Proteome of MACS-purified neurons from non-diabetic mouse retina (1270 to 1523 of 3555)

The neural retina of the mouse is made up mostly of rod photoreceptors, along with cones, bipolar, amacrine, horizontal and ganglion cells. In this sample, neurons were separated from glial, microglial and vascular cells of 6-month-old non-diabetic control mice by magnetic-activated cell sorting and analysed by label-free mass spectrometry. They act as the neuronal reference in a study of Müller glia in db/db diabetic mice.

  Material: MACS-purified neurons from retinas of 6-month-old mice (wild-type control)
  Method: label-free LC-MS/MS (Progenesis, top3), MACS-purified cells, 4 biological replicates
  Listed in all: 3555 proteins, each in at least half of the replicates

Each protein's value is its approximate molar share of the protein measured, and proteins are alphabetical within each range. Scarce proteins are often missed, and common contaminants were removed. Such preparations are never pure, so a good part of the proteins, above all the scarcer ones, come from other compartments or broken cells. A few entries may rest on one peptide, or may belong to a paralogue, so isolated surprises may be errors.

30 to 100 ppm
gene	description	organism
2700029M09RIK		
ABHD12		
ACOX1		
ACSF3		
ACSL3		
ACSS2		
ADD2		
ADSSL1	Adssl1	
AGK		
ALAD		
ALDH1L1		
ALKBH5	Alkbh5	
ANKDD1A	Ankdd1a	
ANKRD33B	Ankrd33b	
ANO2		
AP3S2		
ARF4		
ARPC3		
ASIC2		
ATAD3A		
ATE1		
ATP1A2		
BAG6		
BHLHE22	Bhlhe22	
CAB39		
CACNA2D1	Cacna2d1	
CAMKV	Camkv	
CAR8		
CCBL1		
CCBL2		
Ccdc171	CC171 protein	Spizella passerina
CDK5		
CKAP5		
CLASP1	Clasp1	
CLTA		
CMTR1		
CNTNAP2	Cntnap2	
COMT		
COMTD1	Comtd1	
CRYZ		
CSNK2A2		
CTSB		
CYFIP2	Cyfip2	
DCUN1D2		
DDX19B		
DDX21		
DDX25		
DDX46		
DECR1		
DENND4C	Dennd4c	
DNAJA1	Dnaja1	
DNAJA2	Dnaja2	
DNAJA3	Dnaja3	
DNAJA4	Dnaja4	
DPM1		
DYNLT1C	Dynlt1c	
EBP		
EHD1		
EHD3		
EIF1A		
EIF3E		
EIF3F		
EIF3K		
ELAVL1	Elavl1	
EMC7		
EML1		
EPM2AIP1		
FAHD1		
FAM120A	Family with sequence similarity 120 member A	Oreochromis niloticus
Fam122b	Protein FAM122B isoform X1	Octodon degus
FIS1		
FNTA		
FUNDC1	Fundc1	
GABRB3	Gabrb3	
GCLC		
GDAP1L1		
GET4		
GFM1		
GGT7		
GLRA3		
GLYR1		
GM10093		
GM5414		
GM9833		
GMPS		
GNPDA1	Gnpda1	
GOLPH3	Golph3	
GPD1L		
HNRNPA0	Hnrnpa0	
HRAS		
HTATSF1	Htatsf1	
IFFO2		
IGSF8		
INPP5A		
ITGAD	Itgad	
KBTBD11	Kbtbd11	
KIF1A		
KIF21A		
KNG2		
KPNA4		
LAMP1		
LARS2		
LCMT1		
LGALSL	Lgalsl	
LIPT2		
LNPEP	Lnpep	
LRRTM2	Lrrtm2	
M6PR		
MAP1LC3A		
MAP2K1		
MAP2K4		
MAP4		
MAPK3		
MBOAT7	Mboat7	
MBP		
MEF2D		
MGST3		
MIA3		
MICU1		
MLEC		
MLKL		
MLYCD	Mlycd	
MPI		
MRPL44		
MSI1		
MSRA		
MT-ND1		
MTDH		
MTG2		
MTX1		
MYO5B		
NAP1L4		
NAPG		
NAT14		
NDRG1		
NDUFA2	Ndufa2	
NEDD8		
NME3		
NNT		
NOD1		
NPC1L1		
NPLOC4	Nploc4	
NRD1		
NT5C3		
NUDT2		
NUTF2		
OSGEP	Osgep	
OXSM		
PAPSS1	Papss1	
PDCD10		
PITPNB	Pitpnb	
PLEKHH1	Plekhh1	
PLRG1		
PNP		
PON2		
POR		
PPIL1		
PPP1CA		
PSMC3		
PSMD14		
PSMD8		
PTER		
PTK2		
PTMS		
PTPN11		
RAB11FIP5		
RAD54L2		
RANBP2	Ranbp2	
RAP1A		
RARS2		
RBM25		
RCC1		
RCC2		
RDH11		
RDH14		
RGS18		
RHEB		
RMND1		
ROMO1		
RPL15		
RPL18A		
RPL19		
RPL21		
RPL23		
RPL24		
RPL26		
RPL31		
RPL35		
RPS19		
RPS23		
RPS6KA4		
RTCA		
RTN4IP1		
SACM1L		
SAE1		
SBDS		
SCARB2	Scarb2	
SDR42E1		
SEC24C		
SELT		
SETDB2	Setdb2	
SF3A1		
SHMT2		
SIGMAR1	Sigmar1	
SIRT2		
SLC24A4		
SLC25A1		
SLC25A10		
SLC25A25		
SLC25A26		
SLC6A9		
SLC8A1		
SNAP47		
SPTB		
SSR3		
SSR4		
STIP1		
SUB1		
SULF1		
SUPT5		
TACO1		
TCEB1		
TDRD5		
THAP4		
TIPRL	Tiprl	
TMA7		
TMCO1		
Tmem165	GDT1 family protein	Cardinalis cardinalis
Tmem222	TM222 protein	Larus smithsonianus
TMX4		
TNFAIP3	Tnfaip3	
TNPO2		
TRAP1		
TRAPPC11	Trappc11	
TRAPPC3	Trappc3	
TTC39C		
TXNRD1	Txnrd1	
TXNRD2	Txnrd2	
USP10		
USP34		
USP39		
USP47		
USP5		
USP9X		
VAMP1		
VRK1		
WDFY1		
WDR61		
WDR82		
XPO7		
YARS2		
YIF1B		
ZC2HC1C		
ZFP866		